**CSTF2 (Cleavage stimulation factor subunit 2), Bos taurus**

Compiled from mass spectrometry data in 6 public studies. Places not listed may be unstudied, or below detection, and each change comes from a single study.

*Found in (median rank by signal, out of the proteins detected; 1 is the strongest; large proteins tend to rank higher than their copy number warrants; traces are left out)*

testis [#1100 of 4400 (1 study)]
4-6 cell embryo [#1000 of 1600 (1 study)]
blastocyst [#1500 of 2300 (1 study)]
granulosa cells [#2100 of 4100 (1 study)]
arcuate nucleus [#2900 of 4300 (1 study)]

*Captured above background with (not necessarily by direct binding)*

immunoprecipitates from bovine testis | anti-alpha4s pull-down vs OX8 control antibody pull-down | 13x (n=4)